## Protein content of extracellular vesicles released by human trophectoderm stem cells [1-323 of 2267]

Extracellular vesicles are small membrane-bound particles that cells release into their surroundings. Here they were isolated from cultures of human trophectoderm stem cells, which model the blastocyst layer that attaches to the uterine lining. Such vesicles are thought to help the embryo attach and spread during implantation.

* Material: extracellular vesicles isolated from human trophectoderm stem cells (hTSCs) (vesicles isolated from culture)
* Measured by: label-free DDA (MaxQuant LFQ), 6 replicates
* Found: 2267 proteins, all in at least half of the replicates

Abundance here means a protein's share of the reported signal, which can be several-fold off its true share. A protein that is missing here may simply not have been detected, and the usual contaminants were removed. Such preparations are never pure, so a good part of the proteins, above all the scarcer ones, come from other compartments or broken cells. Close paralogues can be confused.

1. ACTB: 3.7%, known location: cytoplasm and cytoskeleton
2. COL6A3: 2.1%, known location: secreted and extracellular space
3. ANXA2/ANXA2P2: 2%, known location: secreted and extracellular space
4. GAPDH: 1.8%, known location: cytoplasm and cytosol
5. PKM: 1.7%, known location: cytoplasm and nucleus
6. COL12A1: 1.7%, known location: secreted and extracellular space
7. ENO1: 1.4%, known location: cytoplasm and cell membrane
8. STOM: 1.3%, known location: cell membrane and cytoplasm
9. ITGB1: 1.2%, known location: cell membrane and cell projection
10. AHNAK: 1.2%, known location: nucleus
11. EEF1A1/EEF1A1P5: 1.1%, known location: cytoplasm and nucleus
12. MSN: 1.1%, known location: cell membrane and cytoplasm
13. NT5E: 1%, known location: cell membrane
14. TUBA1B: 1%, known location: cytoplasm and cytoskeleton
15. ITGA2: 0.99%, known location: membrane
16. MYH9: 0.97%, known location: cytoplasm and cytoskeleton
17. CD44: 0.86%, known location: cell membrane and cell projection
18. TUBB4B: 0.83%, known location: cytoplasm and cytoskeleton
19. CFL1: 0.81%, known location: nucleus and cytoplasm
20. FLNA: 0.79%
21. TLN1: 0.78%, known location: cell projection and ruffle membrane
22. HSPA8: 0.77%, known location: cytoplasm and melanosome
23. HSP90AB1: 0.71%, known location: cytoplasm and melanosome
24. ATP1A1: 0.71%, known location: cell membrane and basolateral cell membrane
25. YWHAZ: 0.71%, known location: cytoplasm and melanosome
26. SLC3A2: 0.7%, known location: apical cell membrane and cell membrane
27. CALM3/CALM2/CALM1: 0.69%, known location: cytoplasm and cytoskeleton
28. VCL: 0.67%, known location: cell membrane and cell junction
29. ANXA1: 0.65%, known location: nucleus and cytoplasm
30. ANXA5: 0.64%
31. ATP2B4: 0.61%, known location: cell membrane and cell projection
32. HLA-A: 0.6%, known location: cell membrane and endoplasmic reticulum
33. EEF2: 0.58%, known location: cytoplasm and nucleus
34. ALDOA: 0.58%, known location: cytoplasm and myofibril
35. ANXA6: 0.57%, known location: cytoplasm and melanosome
36. MVP: 0.56%, known location: cytoplasm and nucleus
37. PPIA: 0.56%, known location: cytoplasm and secreted
38. PFN1: 0.55%, known location: cytoplasm and cytoskeleton
39. IQGAP1: 0.54%, known location: cell membrane and nucleus
40. ACTC1/ACTA1: 0.51%, known location: cytoplasm and cytoskeleton
41. ACTN1: 0.51%, known location: cytoplasm and cytoskeleton
42. LGALS1: 0.51%, known location: secreted and extracellular space
43. MYO1C: 0.51%, known location: cytoplasm and nucleus
44. DYNC1H1: 0.5%, known location: cytoplasm and cytoskeleton
45. BSG: 0.48%, known location: melanosome and cell membrane
46. PRDX6: 0.46%, known location: cytoplasm and lysosome
47. COL6A1: 0.46%, known location: secreted and extracellular space
48. GNAI2: 0.46%, known location: cytoplasm and cytoskeleton
49. PGK1: 0.45%, known location: cytoplasm and cytosol
50. CLIC1: 0.44%, known location: nucleus and cytoplasm
51. MFGE8: 0.44%, known location: membrane and secreted
52. THBS1: 0.43%, known location: secreted and cell surface
53. FLNB: 0.43%, known location: cytoplasm and cell cortex
54. HSPA5: 0.43%, known location: endoplasmic reticulum and melanosome
55. HSP90B1: 0.42%, known location: endoplasmic reticulum and sarcoplasmic reticulum lumen
56. LDHA: 0.42%, known location: cytoplasm
57. DPP4: 0.38%, known location: secreted and cell membrane
58. CDCP1: 0.37%, known location: cell membrane and secreted
59. CLTC: 0.37%, known location: cytoplasmic vesicle membrane and membrane
60. EZR: 0.34%, known location: apical cell membrane and cell projection
61. FASN: 0.33%, known location: cytoplasm and melanosome
62. EHD1: 0.33%, known location: recycling endosome membrane and early endosome membrane
63. FN1: 0.33%, known location: secreted and extracellular space
64. FLNC: 0.31%, known location: cytoplasm and membrane
65. WDR1: 0.31%, known location: cytoplasm and cytoskeleton
66. EHD2: 0.31%, known location: cell membrane and membrane
67. YWHAE: 0.3%, known location: nucleus and cytoplasm
68. NIBAN2: 0.3%, known location: cytoplasm and cytosol
69. PRDX1: 0.3%, known location: cytoplasm and melanosome
70. NME1/NME2: 0.29%, known location: cytoplasm and nucleus
71. EDIL3: 0.29%, known location: secreted
72. ANPEP: 0.28%, known location: cell membrane
73. H4C1: 0.28%, known location: nucleus and chromosome
74. TPI1: 0.28%, known location: cytoplasm
75. TRPA1: 0.27%, known location: cell membrane
76. ITGAV: 0.27%, known location: cell membrane and cell junction
77. TUBB: 0.27%, known location: cytoplasm and cytoskeleton
78. ITGA5: 0.26%, known location: cell membrane and cell junction
79. EIF4A1: 0.26%, known location: cytoplasm and perinuclear region
80. MYOF: 0.26%, known location: cell membrane and nucleus
81. SLC1A5: 0.26%, known location: cell membrane and melanosome
82. P4HB: 0.25%, known location: endoplasmic reticulum and melanosome
83. ITGA3: 0.25%, known location: cell membrane and cell projection
84. GDI2: 0.25%, known location: cytoplasm and membrane
85. COL6A2: 0.25%, known location: secreted and extracellular space
86. CTNNA1: 0.25%, known location: cytoplasm and cytoskeleton
87. RPS27A/UBC/UBB: 0.24%, known location: cytoplasm and nucleus
88. RAP1B/RAP1BL: 0.24%, known location: cell membrane and cytoplasm
89. VAT1: 0.24%, known location: cytoplasm and mitochondrion
90. SERPINE1: 0.23%, known location: secreted
91. EPHA2: 0.23%, known location: cell membrane and cell projection
92. FARP1: 0.23%, known location: cell membrane and synapse
93. BASP1: 0.23%, known location: cell membrane and cell projection
94. SERPINH1: 0.23%, known location: endoplasmic reticulum
95. EGFR: 0.22%, known location: cell membrane and endoplasmic reticulum
96. ITGA1: 0.22%, known location: membrane
97. H2BC21/H2BC3/H2BC17/…: 0.21%, known location: nucleus and chromosome
98. PLXNB2: 0.21%, known location: cell membrane
99. TGM2: 0.21%, known location: cytoplasm and cytosol
100. PGAM1: 0.21%
101. F3: 0.21%, known location: membrane and secreted
102. ACLY: 0.2%, known location: cytoplasm and cytosol
103. CLIC4: 0.2%, known location: cytoplasm and cytoskeleton
104. PDIA3: 0.2%, known location: endoplasmic reticulum and melanosome
105. JUP: 0.2%, known location: cell junction and adherens junction
106. CTNND1: 0.2%
107. VIM: 0.2%, known location: cytoplasm and cytoskeleton
108. CACNA2D1: 0.2%, known location: membrane and cell membrane
109. ACSL4: 0.2%, known location: mitochondrion and peroxisome
110. ACTN4: 0.19%, known location: nucleus and cytoplasm
111. ARHGDIA: 0.19%, known location: cytoplasm
112. GNB1: 0.19%
113. ARF4: 0.19%, known location: Golgi and membrane
114. VCP: 0.19%, known location: cytoplasm and cytosol
115. MYL6: 0.18%
116. RRAS: 0.18%, known location: cell membrane
117. ATP1B3: 0.18%, known location: apical cell membrane and basolateral cell membrane
118. CAP1: 0.17%, known location: cell membrane
119. HSPD1: 0.17%, known location: mitochondrion
120. H2AC14/H2AC12/H2AJ/…: 0.16%, known location: nucleus and chromosome
121. HLA-B: 0.16%, known location: cell membrane and endoplasmic reticulum
122. EPB41L2: 0.16%, known location: cytoplasm and cytoskeleton
123. CKAP4: 0.16%, known location: endoplasmic reticulum and cell membrane
124. HSP90AA1: 0.16%, known location: nucleus and cytoplasm
125. GPI: 0.15%, known location: cytoplasm and secreted
126. ITGA6: 0.15%, known location: cell membrane
127. ATP2B1: 0.15%, known location: cell membrane and basolateral cell membrane
128. RAB1B/RAB1C: 0.15%, known location: cytoplasm and membrane
129. RFTN1: 0.14%, known location: cell membrane and cytoplasm
130. RAC1: 0.14%, known location: cell membrane and melanosome
131. RTN4: 0.14%, known location: endoplasmic reticulum and cell membrane
132. PXDN: 0.14%, known location: secreted and extracellular space
133. PFKP: 0.14%, known location: cytoplasm
134. CTNNB1: 0.14%, known location: cytoplasm and nucleus
135. FSCN1: 0.14%, known location: cytoplasm and cytosol
136. MYL12A: 0.14%
137. PLS3: 0.14%, known location: cytoplasm
138. LDHB: 0.14%, known location: cytoplasm and mitochondrion
139. GSTP1: 0.14%, known location: cytoplasm and mitochondrion
140. RAB7A: 0.14%, known location: cytoplasmic vesicle and phagosome membrane
141. CCT2: 0.14%, known location: cytoplasm
142. MARCKS: 0.13%, known location: cell membrane and cytoplasm
143. UCHL1: 0.13%, known location: cytoplasm and endoplasmic reticulum
144. NRP1: 0.13%, known location: secreted and mitochondrion
145. G6PD: 0.13%, known location: cytoplasm and cytosol
146. CALR: 0.13%, known location: endoplasmic reticulum and cytoplasm
147. UBA1: 0.13%, known location: cytoplasm and mitochondrion
148. S100A10: 0.13%
149. TPBG: 0.12%, known location: cell membrane
150. DSG2: 0.12%, known location: cell membrane and cell junction
151. GNAS: 0.12%, known location: cell membrane and apical cell membrane
152. THY1: 0.12%, known location: cell membrane
153. MYADM: 0.12%, known location: membrane
154. RPS8: 0.12%, known location: cytoplasm and membrane
155. HSPB1: 0.12%, known location: cytoplasm and nucleus
156. KPNB1: 0.12%, known location: cytoplasm and nucleus
157. YWHAB: 0.12%, known location: cytoplasm and melanosome
158. MME: 0.12%, known location: cell membrane
159. DPYSL2: 0.12%, known location: cytoplasm and cytosol
160. ABCC4: 0.12%, known location: basolateral cell membrane and apical cell membrane
161. CD81: 0.11%, known location: cell membrane and basolateral cell membrane
162. RALB: 0.11%, known location: cell membrane and midbody
163. YWHAQ: 0.11%, known location: cytoplasm
164. SDCBP: 0.11%, known location: cell junction and focal adhesion
165. PDGFRB: 0.11%, known location: cell membrane and cytoplasmic vesicle
166. PDCD6IP: 0.11%, known location: cytoplasm and cytosol
167. CDC42: 0.11%, known location: cell membrane and cytoplasm
168. CCT3: 0.11%, known location: cytoplasm
169. GANAB: 0.11%, known location: endoplasmic reticulum and Golgi
170. ARF1/ARF3: 0.1%, known location: Golgi and synapse
171. ATP5F1B: 0.1%, known location: mitochondrion
172. RPS3: 0.1%, known location: cytoplasm and nucleus
173. RPLP2: 0.1%
174. RAB11B/RAB11A: 0.1%, known location: recycling endosome membrane and cytoplasmic vesicle
175. CD9: 0.1%, known location: cell membrane and membrane
176. GNA11: 0.1%, known location: cell membrane and cytoplasm
177. SH3BP4: 0.1%, known location: membrane and clathrin-coated pit
178. KRT8: 0.1%, known location: cytoplasm and nucleus
179. TAGLN2: 0.1%
180. CCT8: 0.099%, known location: cytoplasm and cytoskeleton
181. MYO10: 0.099%, known location: cytoplasm and cytosol
182. MMP14: 0.098%, known location: cell membrane and melanosome
183. RPL4: 0.098%, known location: cytoplasm
184. TKT: 0.097%
185. TAGLN: 0.097%, known location: cytoplasm
186. SLC38A2: 0.097%, known location: cell membrane
187. PPIB: 0.097%, known location: virion and endoplasmic reticulum
188. RAB5C: 0.096%, known location: cell membrane and early endosome membrane
189. ALCAM: 0.095%, known location: cell membrane and cell projection
190. TUBB6: 0.095%, known location: cytoplasm and cytoskeleton
191. CASK: 0.095%, known location: nucleus and cytoplasm
192. FERMT2: 0.095%, known location: cytoplasm and cell cortex
193. YWHAG: 0.094%, known location: cytoplasm and cytosol
194. PLEC: 0.094%, known location: cytoplasm and cytoskeleton
195. L1CAM: 0.093%, known location: cell membrane and cell projection
196. ALDOC: 0.093%
197. WARS1: 0.091%, known location: cytoplasm
198. PDIA6: 0.09%, known location: endoplasmic reticulum and cell membrane
199. MYO1B: 0.09%
200. CAPZB: 0.09%
201. CNP: 0.089%, known location: membrane and melanosome
202. SLC4A4: 0.089%, known location: basolateral cell membrane and cell membrane
203. ATP5F1A: 0.087%, known location: mitochondrion and cell membrane
204. CAPZA1: 0.087%, known location: cytoplasm and cytoskeleton
205. CANX: 0.086%, known location: endoplasmic reticulum and mitochondrion
206. RHOA: 0.086%, known location: cell membrane and cytoplasm
207. NAMPT: 0.085%, known location: nucleus and cytoplasm
208. PPP2R1A: 0.084%, known location: cytoplasm and nucleus
209. RPSA: 0.084%, known location: cell membrane and cytoplasm
210. ACTR2: 0.084%, known location: cytoplasm and cytoskeleton
211. NPEPPS: 0.084%, known location: cytoplasm and cytosol
212. TPM2: 0.083%, known location: cytoplasm and cytoskeleton
213. VDAC1: 0.083%, known location: mitochondrion and cell membrane
214. ABCC1: 0.082%, known location: cell membrane and basolateral cell membrane
215. ACTR1A: 0.081%, known location: cytoplasm and cytoskeleton
216. SNAP23: 0.08%, known location: cell membrane and synapse
217. EEF1G: 0.08%
218. SLC2A1: 0.079%, known location: cell membrane and melanosome
219. CCT6A: 0.079%, known location: cytoplasm
220. ECE1: 0.079%, known location: cell membrane
221. PTK7: 0.078%, known location: membrane and cell junction
222. PDIA4: 0.078%, known location: endoplasmic reticulum and melanosome
223. ITGB5: 0.078%, known location: cell membrane
224. RAB6A: 0.077%, known location: Golgi and cytoplasmic vesicle
225. ACTR3: 0.077%, known location: cytoplasm and cytoskeleton
226. ITGB3: 0.077%, known location: cell membrane and cell projection
227. NCAM2: 0.077%, known location: cell membrane
228. PLIN3: 0.075%, known location: lipid droplet and endosome membrane
229. PGD: 0.075%, known location: cytoplasm
230. CCT4: 0.075%, known location: cytoplasm and melanosome
231. GSN: 0.075%, known location: cytoplasm and cytoskeleton
232. RPS9: 0.074%, known location: cytoplasm and nucleus
233. TFRC: 0.074%, known location: cell membrane and melanosome
234. PLAT: 0.074%, known location: secreted and extracellular space
235. HGF: 0.074%
236. CCT5: 0.073%, known location: cytoplasm and cytoskeleton
237. GNA13: 0.073%, known location: cell membrane and melanosome
238. HSPA1B/HSPA1A: 0.073%, known location: cytoplasm and cytoskeleton
239. MDH2: 0.073%, known location: mitochondrion
240. EIF5A/EIF5AL1: 0.072%, known location: cytoplasm and nucleus
241. IDH1: 0.072%, known location: cytoplasm and cytosol
242. TXN: 0.072%, known location: nucleus and cytoplasm
243. RPLP0: 0.071%, known location: nucleus and cytoplasm
244. NRAS: 0.071%, known location: cell membrane and Golgi
245. RALA: 0.071%, known location: cell membrane and cleavage furrow
246. DLG1: 0.07%, known location: cell membrane and basolateral cell membrane
247. HSPA4: 0.07%, known location: cytoplasm
248. CYB5R3: 0.069%, known location: endoplasmic reticulum and mitochondrion
249. PLAU: 0.069%, known location: secreted
250. CAPN2: 0.069%, known location: cytoplasm and cell membrane
251. IGFBP3: 0.068%, seen in 3 of 6, known location: secreted and nucleus
252. NDRG1: 0.067%, known location: cytoplasm and cytosol
253. RPS2: 0.066%, known location: cytoplasm and nucleus
254. ANXA11: 0.066%, known location: cytoplasm and melanosome
255. AP2B1: 0.065%, known location: cell membrane and membrane
256. PABPC1: 0.065%, known location: cytoplasm and stress granule
257. FAP: 0.065%, known location: cell surface and cell membrane
258. EPHB2: 0.064%, known location: cell membrane and cell projection
259. NOTCH2: 0.064%, known location: cell membrane and nucleus
260. VDAC2: 0.064%, known location: mitochondrion and membrane
261. RDX: 0.063%, known location: cell membrane and cytoplasm
262. LGALS3BP: 0.063%, known location: secreted and extracellular space
263. PDLIM1: 0.062%, known location: cytoplasm and cytoskeleton
264. SEPTIN2: 0.062%, known location: cytoplasm and cytoskeleton
265. CAPZA2: 0.062%
266. ATIC: 0.062%, known location: cytoplasm and cytosol
267. PPA1: 0.061%, known location: cytoplasm
268. CD47: 0.061%, known location: cell membrane
269. TPT1: 0.061%, known location: cytoplasm
270. CCT7: 0.061%, known location: cytoplasm
271. NPTN: 0.061%, known location: cell membrane and postsynaptic density
272. PPFIBP1: 0.06%, known location: cytoplasm and cell cortex
273. GNB2: 0.06%, known location: cytoplasm and perinuclear region
274. TCP1: 0.059%, known location: cytoplasm and cytosol
275. RPN1: 0.059%, known location: endoplasmic reticulum and melanosome
276. AP2A1: 0.059%, known location: cell membrane and membrane
277. NQO1: 0.059%, known location: cytoplasm and cytosol
278. MACF1: 0.059%, known location: cytoplasm and cytoskeleton
279. RPN2: 0.058%, known location: endoplasmic reticulum
280. TNC: 0.058%, known location: secreted and extracellular space
281. PAFAH1B3: 0.058%, known location: cytoplasm
282. CALU: 0.057%, known location: endoplasmic reticulum and Golgi
283. GNAI3: 0.056%, known location: cytoplasm and cell membrane
284. TXNRD1: 0.056%, known location: cytoplasm and nucleus
285. SPTBN1: 0.056%, known location: cytoplasm and cytoskeleton
286. PLXNA1: 0.056%, known location: cell membrane
287. ARF6: 0.056%, known location: cytoplasm and cytosol
288. SH3BGRL3: 0.056%, known location: cytoplasm and cytosol
289. CD276: 0.056%, known location: membrane
290. PCBP1: 0.055%, known location: nucleus and cytoplasm
291. RPS3A: 0.055%, known location: cytoplasm and nucleus
292. DSTN: 0.055%
293. UGDH: 0.054%
294. PEBP1: 0.054%, known location: cytoplasm
295. COPA: 0.054%, known location: cytoplasm and Golgi
296. RAB14: 0.054%, known location: recycling endosome and early endosome membrane
297. GJA1: 0.053%, known location: cell membrane and cell junction
298. HSPA9: 0.053%, known location: mitochondrion and nucleus
299. PSME1: 0.053%
300. ARPC4: 0.052%, known location: cytoplasm and cytoskeleton
301. RASA3: 0.052%, known location: cell membrane
302. MAP4K4: 0.052%, known location: cytoplasm
303. ATP2A2: 0.052%, known location: endoplasmic reticulum and sarcoplasmic reticulum membrane
304. EHD4: 0.051%, known location: early endosome membrane and recycling endosome membrane
305. EVA1B: 0.051%, known location: membrane
306. ACO1: 0.051%, known location: cytoplasm and cytosol
307. RPL7: 0.051%, known location: cytoplasm
308. CORO1C: 0.051%, known location: cell membrane and cell projection
309. TGFBI: 0.051%, known location: secreted and extracellular space
310. VCAM1: 0.051%, known location: cell membrane and secreted
311. RACK1: 0.051%, known location: cell membrane and cytoplasm
312. PLOD2: 0.051%
313. EPB41L5: 0.05%, known location: cytoplasm and cell junction
314. RAP2B: 0.05%, known location: recycling endosome membrane
315. CYFIP1: 0.049%, known location: cytoplasm and perinuclear region
316. STXBP3: 0.049%, known location: cytoplasm and cytosol
317. MDH1: 0.049%, known location: cytoplasm and cytosol
318. RPS4X: 0.049%, known location: cytoplasm and nucleus
319. GIPC1: 0.049%, known location: cytoplasm and membrane
320. YWHAH: 0.049%
321. SND1: 0.049%, known location: cytoplasm and nucleus
322. RPL7A: 0.049%, known location: cytoplasm
323. ITGA11: 0.048%, known location: membrane

Integrin beta-1 and alpha-2, CD44, stomatin, basigin, the plasma-membrane ATPases and lactadherin (MFGE8) rank high, a typical profile for vesicles budding from the cell surface. Annexins A1, A2, A5 and A6 are also abundant. Collagens VI and XII are prominent, and they may be vesicle-bound matrix or co-isolated extracellular matrix.